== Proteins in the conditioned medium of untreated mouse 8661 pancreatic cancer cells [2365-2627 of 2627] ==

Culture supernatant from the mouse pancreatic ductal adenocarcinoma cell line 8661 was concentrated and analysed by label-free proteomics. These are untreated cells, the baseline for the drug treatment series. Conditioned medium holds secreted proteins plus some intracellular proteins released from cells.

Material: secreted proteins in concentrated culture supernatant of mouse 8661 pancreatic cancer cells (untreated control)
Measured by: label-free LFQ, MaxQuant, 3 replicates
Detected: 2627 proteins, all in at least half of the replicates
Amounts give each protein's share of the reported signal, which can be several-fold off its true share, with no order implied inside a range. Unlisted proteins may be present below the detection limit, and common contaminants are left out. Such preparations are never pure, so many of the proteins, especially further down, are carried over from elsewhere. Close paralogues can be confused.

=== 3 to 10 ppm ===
Acox1 (Peroxisomal acyl-coenzyme A oxidase 1) | annotated in: peroxisome
Akr1e2 (1,5-anhydro-D-fructose reductase) | annotated in: cytoplasm
Ankfy1 (Rabankyrin-5) | annotated in: cytoplasm and endosome membrane
Aplp1 (Amyloid beta precursor like protein 1) | annotated in: cell membrane and cytoplasm
Arpc5l (Actin-related protein 2/3 complex subunit 5-like protein) | annotated in: cytoplasm and cytoskeleton
Aspscr1 (Tether containing UBX domain for GLUT4) | annotated in: endomembrane system and endoplasmic reticulum
Baiap2l1 (BAR/IMD domain-containing adapter protein 2-like 1) | annotated in: cytoplasm and cytoskeleton
Bambi (BMP and activin membrane-bound inhibitor homolog) | annotated in: membrane
Bcl2l13 (Bcl-2-like protein 13) | annotated in: mitochondrion
Bles03 (UPF0696 protein C11orf68 homolog)
Casp6 (Caspase-6) | annotated in: cytoplasm and nucleus
Cd109 (CD109 antigen) | annotated in: cell membrane
Cep170 (Centrosomal protein of 170 kDa) | annotated in: cytoplasm and cytoskeleton
Chac2 (Putative glutathione-specific gamma-glutamylcyclotransferase 2) | annotated in: cytoplasm and cytosol
Clip1 (CAP-Gly domain-containing linker protein 1) | annotated in: cytoplasm and cytoskeleton
Copg2 (Coatomer subunit gamma-2) | annotated in: cytoplasm and cytosol
Copz1 (Coatomer subunit zeta-1) | annotated in: cytoplasm and Golgi
Csk (Tyrosine-protein kinase CSK) | annotated in: cytoplasm and cell membrane
Dennd10 (DENN domain-containing protein 10) | annotated in: late endosome
Emilin2 (EMILIN-2) | annotated in: secreted and extracellular space
Ephx1 (Epoxide hydrolase 1) | annotated in: microsome membrane and endoplasmic reticulum
Erbin (Erbin) | annotated in: cell junction and hemidesmosome
Erf (ETS domain-containing transcription factor ERF) | annotated in: nucleus
Exosc2 (Exosome complex component RRP4) | annotated in: cytoplasm and nucleus
Fip1l1 (Pre-mRNA 3'-end-processing factor FIP1) | annotated in: nucleus
Flrt2 (Leucine-rich repeat transmembrane protein FLRT2) | annotated in: cell membrane and endoplasmic reticulum
Fnta (Protein farnesyltransferase/geranylgeranyltransferase type-1 subunit alpha)
Gabpa (GA-binding protein alpha chain) | annotated in: nucleus
Gsdmd (Gasdermin-D) | annotated in: cytoplasm and cytosol
Hal (Histidine ammonia-lyase)
Hint2 (Adenosine 5'-monophosphoramidase HINT2) | annotated in: mitochondrion
Hmbs (Porphobilinogen deaminase) | annotated in: cytoplasm and cytosol
Ik (Protein Red) | annotated in: nucleus and nucleoplasm
Islr (Immunoglobulin superfamily containing leucine-rich repeat protein) | annotated in: secreted
Klc4 (Kinesin light chain 4) | annotated in: cytoplasm and cytoskeleton
Lig1 (DNA ligase 1) | annotated in: nucleus
Man2c1 (Alpha-mannosidase 2C1) | annotated in: cytoplasm
Mcmbp (Mini-chromosome maintenance complex-binding protein) | annotated in: nucleus
Mcpt1 (Mast cell protease 1) | annotated in: secreted and cytoplasmic granule
Mlkl (Mixed lineage kinase domain-like protein) | annotated in: cytoplasm and cell membrane
Mpst (3-mercaptopyruvate sulfurtransferase) | annotated in: cytoplasm and mitochondrion
Mrps2 (Small ribosomal subunit protein uS2m) | annotated in: mitochondrion
Msra (Mitochondrial peptide methionine sulfoxide reductase) | annotated in: mitochondrion and cytoplasm
Papss1 (Bifunctional 3'-phosphoadenosine 5'-phosphosulfate synthase 1)
Papss2 (Bifunctional 3'-phosphoadenosine 5'-phosphosulfate synthase 2)
Parp4 (Protein mono-ADP-ribosyltransferase PARP4) | annotated in: cytoplasm and nucleus
Pgpep1 (Pyroglutamyl-peptidase 1) | annotated in: cytoplasm
Ppm1f (Protein phosphatase 1F)
Prmt3 (Protein arginine N-methyltransferase 3) | annotated in: cytoplasm and cytosol
Ptprj (Receptor-type tyrosine-protein phosphatase eta) | annotated in: cell membrane and cell projection
Qtrt2 (Queuine tRNA-ribosyltransferase accessory subunit 2) | annotated in: cytoplasm and mitochondrion
Rabgap1 (Rab GTPase-activating protein 1) | annotated in: cytoplasm and cytosol
Rabl6 (Rab-like protein 6) | annotated in: nucleus and cytoplasm
Rai14 (Ankycorbin) | annotated in: cytoplasm and cytoskeleton
Rbm10 (RNA-binding protein 10) | annotated in: nucleus
Rpa2 (Replication protein A 32 kDa subunit) | annotated in: nucleus and pml body
Rpe (Ribulose-phosphate 3-epimerase)
Sh3glb2 (Endophilin-B2) | annotated in: cytoplasm
Smap (Small acidic protein)
St3gal5 (Lactosylceramide alpha-2,3-sialyltransferase) | annotated in: Golgi
Stam2 (Signal transducing adapter molecule 2) | annotated in: cytoplasm and early endosome membrane
Strn4 (Striatin-4) | annotated in: cytoplasm and membrane
Syap1 (Synapse-associated protein 1) | annotated in: cytoplasm and perinuclear region
Tfr2 (Transferrin receptor protein 2) | annotated in: cell membrane and cytoplasm
Thoc1 (THO complex subunit 1) | annotated in: nucleus and nucleoplasm
Wdr4 (tRNA (guanine-N(7)-)-methyltransferase non-catalytic subunit WDR4) | annotated in: nucleus and chromosome
Xpo5 (Exportin-5) | annotated in: nucleus and cytoplasm

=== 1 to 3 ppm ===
Abhd14a (Protein ABHD14A) | annotated in: cytoplasm and membrane
Ablim1 (Actin-binding LIM protein 1) | annotated in: cytoplasm and cytoskeleton
Acads (Short-chain specific acyl-CoA dehydrogenase, mitochondrial) | annotated in: mitochondrion
Acp2 (Lysosomal acid phosphatase) | annotated in: lysosome
Adamts7 (A disintegrin and metalloproteinase with thrombospondin motifs 7) | annotated in: secreted and extracellular space
Ado (2-aminoethanethiol dioxygenase)
Agl (Glycogen debranching enzyme)
Ahctf1 (Protein ELYS) | annotated in: chromosome and centromere
Ahcyl1 (S-adenosylhomocysteine hydrolase-like protein 1) | annotated in: endoplasmic reticulum and cytoplasm
Aldh18a1 (Delta-1-pyrroline-5-carboxylate synthase) | annotated in: mitochondrion
Ankrd28 (Serine/threonine-protein phosphatase 6 regulatory ankyrin repeat subunit A) | annotated in: nucleus and nucleoplasm
Apobr (Apolipoprotein B receptor) | annotated in: cell membrane
Arfgef1 (Brefeldin A-inhibited guanine nucleotide-exchange protein 1) | annotated in: cytoplasm and perinuclear region
Arhgap18 (Rho GTPase-activating protein 18) | annotated in: cytoplasm
Asap1 (Arf-GAP with SH3 domain, ANK repeat and PH domain-containing protein 1) | annotated in: cytoplasm and membrane
Ate1 (Arginyl-tRNA--protein transferase 1) | annotated in: nucleus and cytoplasm
Atf2 (Cyclic AMP-dependent transcription factor ATF-2) | annotated in: nucleus and cytoplasm
Atg7 (Ubiquitin-like modifier-activating enzyme ATG7) | annotated in: cytoplasm and preautophagosomal structure
Atl3 (Atlastin-3) | annotated in: endoplasmic reticulum
Atp1b3 (Sodium/potassium-transporting ATPase subunit beta-3) | annotated in: apical cell membrane and basolateral cell membrane
BC024063 (Myocardial ischemic preconditioning up-regulated protein 1)
Bcap31 (B-cell receptor-associated protein 31) | annotated in: endoplasmic reticulum
Carnmt1 (Carnosine N-methyltransferase) | annotated in: cytoplasm and cytosol
Cc2d1b (Coiled-coil and C2 domain-containing protein 1B) | annotated in: nucleus
Ccdc12 (Coiled-coil domain-containing protein 12)
Ccdc43 (Coiled-coil domain-containing protein 43)
Cd2bp2 (CD2 antigen cytoplasmic tail-binding protein 2) | annotated in: cytoplasm and nucleus
Cd34 (Hematopoietic progenitor cell antigen CD34) | annotated in: membrane
Cda (Cytidine deaminase)
Cdh11 (Cadherin-11) | annotated in: cell membrane
Cdk2 (Cyclin-dependent kinase 2) | annotated in: cytoplasm and cytoskeleton
Chlsn (Cholesin) | annotated in: secreted
Cirbp (Cold-inducible RNA-binding protein) | annotated in: nucleus and nucleoplasm
Cog7 (Conserved oligomeric Golgi complex subunit 7) | annotated in: Golgi
Col6a3 (Collagen alpha-3(VI) chain)
Commd2 (COMM domain-containing protein 2) | annotated in: cytoplasm
Cpne1 (Copine-1) | annotated in: nucleus and cytoplasm
Crlf2 (Cytokine receptor-like factor 2) | annotated in: cell membrane and secreted
Custos (Protein CUSTOS) | annotated in: nucleus
Cwc15 (Spliceosome-associated protein CWC15 homolog) | annotated in: nucleus
Dhrs4 (Dehydrogenase/reductase SDR family member 4) | annotated in: peroxisome
Dlat (Dihydrolipoyllysine-residue acetyltransferase component of pyruvate dehydrogenase complex, mitochondrial) | annotated in: mitochondrion
Dnajb4 (DnaJ homolog subfamily B member 4) | annotated in: cytoplasm and cell membrane
Dock1 (Dedicator of cytokinesis protein 1) | annotated in: cytoplasm and membrane
Dohh (Deoxyhypusine hydroxylase)
Drap1 (Dr1-associated corepressor) | annotated in: nucleus
Drg1 (Developmentally-regulated GTP-binding protein 1) | annotated in: nucleus and cytoplasm
Drg2 (Developmentally-regulated GTP-binding protein 2) | annotated in: nucleus and cytoplasm
Eed (Polycomb protein EED) | annotated in: nucleus and chromosome
Elp3 (Elongator complex protein 3) | annotated in: cytoplasm and nucleus
Eml3 (Echinoderm microtubule-associated protein-like 3) | annotated in: cytoplasm and cytoskeleton
Enah (Protein enabled homolog) | annotated in: cytoplasm and cytoskeleton
Enpp4 (Bis(5'-adenosyl)-triphosphatase enpp4) | annotated in: cell membrane
Eny2 (Transcription and mRNA export factor ENY2) | annotated in: nucleus and nucleoplasm
Eri3 (ERI1 exoribonuclease 3)
Exoc5 (Exocyst complex component 5) | annotated in: cytoplasm and midbody
Exosc10 (Exosome complex component 10) | annotated in: cytoplasm and nucleus
F2r (Proteinase-activated receptor 1) | annotated in: cell membrane
Fbxo2 (F-box only protein 2) | annotated in: cytoplasm and microsome membrane
Fcgrt (IgG receptor FcRn large subunit p51) | annotated in: cell membrane and endosome membrane
Fgfr1 (Fibroblast growth factor receptor 1) | annotated in: cell membrane and nucleus
Fgfr2 (Receptor protein-tyrosine kinase)
Fhl1 (Four and a half LIM domains protein 1) | annotated in: cytoplasm and nucleus
Fnbp1l (Formin-binding protein 1-like) | annotated in: cytoplasm and cytoskeleton
Fubp1 (Far upstream element-binding protein 1) | annotated in: nucleus
Gcdh (Glutaryl-CoA dehydrogenase, mitochondrial) | annotated in: mitochondrion
Gdf15 (Growth/differentiation factor 15) | annotated in: secreted
Gfra2 (GDNF family receptor alpha-2) | annotated in: cell membrane
Grwd1 (Glutamate-rich WD repeat-containing protein 1) | annotated in: nucleus and nucleolus
Gtpbp4 (GTP-binding protein 4) | annotated in: nucleus and nucleolus
Heatr3 (HEAT repeat-containing protein 3)
Hip1r (Huntingtin-interacting protein 1-related protein) | annotated in: cytoplasm and perinuclear region
Idh3b (Isocitrate dehydrogenase)
Igf2 (Insulin-like growth factor 2) | annotated in: secreted
Igfals (Insulin-like growth factor-binding protein complex acid labile subunit) | annotated in: secreted and extracellular space
Il2rg (Cytokine receptor common subunit gamma) | annotated in: cell membrane and cell surface
Il6st (Interleukin-6 receptor subunit beta) | annotated in: cell membrane
Ints7 (Integrator complex subunit 7) | annotated in: nucleus and chromosome
Ipo11 (Importin-11) | annotated in: cytoplasm and nucleus
Irf2bp1 (Interferon regulatory factor 2-binding protein 1) | annotated in: nucleus
Iws1 (Protein IWS1 homolog) | annotated in: nucleus
Kcmf1 (E3 ubiquitin-protein ligase KCMF1) | annotated in: cytoplasm and late endosome
Lcp1 (Plastin-2) | annotated in: cytoplasm and cytoskeleton
Lonp1 (Lon protease homolog, mitochondrial) | annotated in: mitochondrion
Lrg1 (Leucine-rich HEV glycoprotein)
Lsm1 (U6 snRNA-associated Sm-like protein LSm1) | annotated in: cytoplasm and p-body
Lsm14a (Protein LSM14 homolog A) | annotated in: cytoplasm and p-body
Ltn1 (E3 ubiquitin-protein ligase listerin) | annotated in: cytoplasm and cytosol
Ly75 (Lymphocyte antigen 75) | annotated in: membrane
M6pr (Cation-dependent mannose-6-phosphate receptor) | annotated in: lysosome
Mapkapk2/Mapkapk3 (MAP kinase-activated protein kinase 2) | annotated in: cytoplasm and nucleus
Morf4l1 (Mortality factor 4-like protein 1) | annotated in: nucleus
Mrpl4 (Large ribosomal subunit protein uL4m) | annotated in: mitochondrion
Msh6 (DNA mismatch repair protein Msh6) | annotated in: nucleus and chromosome
Myef2 (Myelin expression factor 2) | annotated in: nucleus
Nadk2 (NAD kinase 2, mitochondrial) | annotated in: mitochondrion
Ncapg (Non-SMC condensin I complex, subunit G)
Nck2 (Cytoplasmic protein NCK2) | annotated in: cytoplasm and endoplasmic reticulum
Ncstn (Nicastrin) | annotated in: membrane and cytoplasmic vesicle membrane
Negr1 (Neuronal growth regulator 1) | annotated in: cell membrane
Nudt16 (U8 snoRNA-decapping enzyme) | annotated in: nucleus and nucleolus
Nup205 (Nucleoporin 205)
Olr1 (Oxidized low-density lipoprotein receptor 1) | annotated in: cell membrane and membrane raft
Omd (Osteomodulin) | annotated in: secreted and extracellular space
P4ha2 (Prolyl 4-hydroxylase subunit alpha-2) | annotated in: endoplasmic reticulum
Palm (Paralemmin-1) | annotated in: cell membrane and cell projection
Parn (Poly(A)-specific ribonuclease PARN) | annotated in: nucleus and cytoplasm
Pcolce2 (Procollagen C-endopeptidase enhancer 2) | annotated in: secreted
Pdcd4 (Programmed cell death protein 4) | annotated in: nucleus and cytoplasm
Pgk2 (Phosphoglycerate kinase 2) | annotated in: cytoplasm
Phactr4 (Phosphatase and actin regulator 4) | annotated in: cytoplasm and cell projection
Plekha6 (Pleckstrin homology domain-containing family A member 6)
Poglut3 (Protein O-glucosyltransferase 3) | annotated in: endoplasmic reticulum
Pop1 (Processing of precursor 1, ribonuclease P/MRP family, (S. cerevisiae))
Ppwd1 (Peptidylprolyl isomerase domain and WD repeat-containing protein 1) | annotated in: nucleus
Prelp (Prolargin) | annotated in: secreted and extracellular space
Prp4k (Serine/threonine-protein kinase PRP4 homolog) | annotated in: nucleus and chromosome
Prpf3 (U4/U6 small nuclear ribonucleoprotein Prp3) | annotated in: nucleus
Prpf40a (Pre-mRNA-processing factor 40 homolog A) | annotated in: nucleus
Prrg4 (Transmembrane gamma-carboxyglutamic acid protein 4) | annotated in: endoplasmic reticulum and cell membrane
Psmg3 (Proteasome assembly chaperone 3)
Ptgr3 (Prostaglandin reductase-3) | annotated in: peroxisome
Ptp4a2/Ptp4a1 (Protein tyrosine phosphatase type IVA 2) | annotated in: cell membrane and early endosome
Qrich1 (Transcriptional regulator QRICH1) | annotated in: nucleus and cytoplasm
Racgap1 (Rac GTPase-activating protein 1) | annotated in: nucleus and cytoplasm
Rap1gap (Rap1 GTPase-activating protein 1) | annotated in: Golgi
Rcn3 (Reticulocalbin-3) | annotated in: endoplasmic reticulum
Rnf2 (E3 ubiquitin-protein ligase RING2) | annotated in: nucleus and cytoplasm
Rnf25 (E3 ubiquitin-protein ligase RNF25) | annotated in: cytoplasm
Rnf40 (E3 ubiquitin-protein ligase BRE1B) | annotated in: nucleus
Rnps1 (RNA-binding protein with serine-rich domain 1) | annotated in: nucleus and cytoplasm
Rpp30 (Ribonuclease P protein subunit p30) | annotated in: nucleus and nucleolus
Rrp1 (Ribosomal RNA processing protein 1 homolog A) | annotated in: nucleus and nucleolus
Safb2 (Scaffold attachment factor B2) | annotated in: cytoplasm and nucleus
Samd9l (Sterile alpha motif domain-containing protein 9-like) | annotated in: early endosome and mitochondrion
Sap30 (Histone deacetylase complex subunit SAP30) | annotated in: nucleus
Scaf8 (SR-related and CTD-associated factor 8) | annotated in: nucleus
Scamp1 (Secretory carrier-associated membrane protein 1) | annotated in: Golgi and recycling endosome membrane
Scrib (Protein scribble homolog) | annotated in: cell membrane and cell junction
Sdf2 (Stromal cell-derived factor 2) | annotated in: secreted
Sec24b (SEC24 homolog B, COPII coat complex component)
Seh1l (Nucleoporin SEH1) | annotated in: chromosome and centromere
Serpinb9b (R86)
Sftpd (Pulmonary surfactant-associated protein D) | annotated in: secreted and extracellular space
Shc1 (SHC-transforming protein 1) | annotated in: cytoplasm and cell junction
Sin3a (Paired amphipathic helix protein Sin3a) | annotated in: nucleus and nucleolus
Sirpa (Tyrosine-protein phosphatase non-receptor type substrate 1) | annotated in: membrane
Slc12a7 (Solute carrier family 12 member 7) | annotated in: cell membrane
Smc4 (Structural maintenance of chromosomes protein 4) | annotated in: nucleus and cytoplasm
Smchd1 (Structural maintenance of chromosomes flexible hinge domain-containing protein 1) | annotated in: chromosome
Sncg (Gamma-synuclein) | annotated in: cytoplasm and perinuclear region
Snx18 (Sorting nexin-18) | annotated in: endomembrane system and endosome membrane
Sort1 (Sortilin) | annotated in: Golgi and endosome membrane
Spg21 (Maspardin) | annotated in: cytoplasm
Sqstm1 (Sequestosome-1) | annotated in: cytoplasmic vesicle and autophagosome
Stat3 (Signal transducer and activator of transcription 3) | annotated in: cytoplasm and nucleus
Stk3 (Serine/threonine-protein kinase 3) | annotated in: cytoplasm and nucleus
Stom (Stomatin) | annotated in: cell membrane and cytoplasm
Tdp1 (Tyrosyl-DNA phosphodiesterase 1) | annotated in: nucleus and cytoplasm
Tgfbi (Transforming growth factor-beta-induced protein ig-h3) | annotated in: secreted and extracellular space
Thsd7a (Thrombospondin type-1 domain-containing protein 7A) | annotated in: cell membrane and cell projection
Timp3 (Metalloproteinase inhibitor 3) | annotated in: secreted and extracellular space
Tll1 (Tolloid-like protein 1) | annotated in: secreted
Tmed10 (Transmembrane emp24 domain-containing protein 10) | annotated in: endoplasmic reticulum and Golgi
Tmx1 (Thioredoxin-related transmembrane protein 1) | annotated in: endoplasmic reticulum and mitochondrion
Tnfaip8 (Tumor necrosis factor alpha-induced protein 8) | annotated in: cytoplasm
Tnfrsf22 (Tumor necrosis factor receptor superfamily member 22) | annotated in: cell membrane and secreted
Tom1l1 (TOM1-like protein 1) | annotated in: Golgi and endosome membrane
Trap1 (Heat shock protein 75 kDa, mitochondrial) | annotated in: mitochondrion
Trappc3 (Trafficking protein particle complex subunit 3) | annotated in: Golgi and endoplasmic reticulum
Trim47 (E3 ubiquitin-protein ligase TRIM47) | annotated in: cytoplasm and nucleus
Trip11 (Thyroid hormone receptor interactor 11)
Try4/Try5/Prss2 (Trypsin-4) | annotated in: secreted and extracellular space
Ttyh2 (Protein tweety homolog 2) | annotated in: cell membrane
Tufm (Elongation factor Tu, mitochondrial) | annotated in: mitochondrion
Ube2d1 (Ubiquitin-conjugating enzyme E2 D1) | annotated in: cytoplasm
Ublcp1 (Ubiquitin-like domain-containing CTD phosphatase 1) | annotated in: nucleus
Ubtf (Nucleolar transcription factor 1) | annotated in: nucleus and nucleolus
Ubxn6 (UBX domain-containing protein 6) | annotated in: cytoplasm and cytosol
Ubxn7 (UBX domain-containing protein 7) | annotated in: nucleus
Usp15 (Ubiquitin carboxyl-terminal hydrolase 15) | annotated in: cytoplasm and nucleus
Vegfc (Vascular endothelial growth factor C) | annotated in: secreted
Virma (Protein virilizer homolog) | annotated in: nucleus and nucleoplasm
Wdr18 (WD repeat-containing protein 18) | annotated in: nucleus and nucleolus
Zfand6 (AN1-type zinc finger protein 6) | annotated in: cytoplasm
Zmat2 (Zinc finger matrin-type protein 2) | annotated in: nucleus

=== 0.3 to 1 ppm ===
Adam19 (Disintegrin and metalloproteinase domain-containing protein 19) | annotated in: membrane
Anapc4 (Anaphase-promoting complex subunit 4) | annotated in: nucleus
Cym (Chymosin)
Ddx19a (ATP-dependent RNA helicase DDX19A) | annotated in: cytoplasm and nucleus
Dnajc13 (DnaJ heat shock protein family (Hsp40) member C13)
Nptxr (Neuronal pentraxin receptor) | annotated in: membrane
Polr2a (DNA-directed RNA polymerase II subunit RPB1) | annotated in: nucleus and cytoplasm
Q91Z58 (Uncharacterized protein C6orf132 homolog)
Rnaseh2b (Ribonuclease H2 subunit B) | annotated in: nucleus
Zfpm1 (Zinc finger protein ZFPM1) | annotated in: nucleus